Amino acid permease (LDBPK_311850) in Leishmania donovani

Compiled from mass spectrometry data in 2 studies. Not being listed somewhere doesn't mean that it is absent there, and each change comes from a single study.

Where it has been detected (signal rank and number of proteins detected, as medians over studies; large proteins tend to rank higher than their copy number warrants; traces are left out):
* cultured cells; rank 690 of 5600 (1 study)
* axenic amastigotes; rank 1500 of 2500 (1 study)

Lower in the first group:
* Leishmania donovani ornithine decarboxylase deletion (del-odc) promastigotes | 24 h putrescine starvation vs putrescine-supplemented 0 h | 2x (n=3)
* Leishmania donovani ornithine decarboxylase deletion (del-odc) promastigotes | 48 h putrescine starvation vs putrescine-supplemented 0 h | 2.6x (n=3)
* Leishmania donovani spermidine synthase deletion (del-spdsyn) promastigotes | 24 h spermidine starvation vs spermidine-supplemented 0 h | 1.5x (n=3)
* Leishmania donovani spermidine synthase deletion (del-spdsyn) promastigotes | 48 h spermidine starvation vs spermidine-supplemented 0 h | 1.8x (n=3)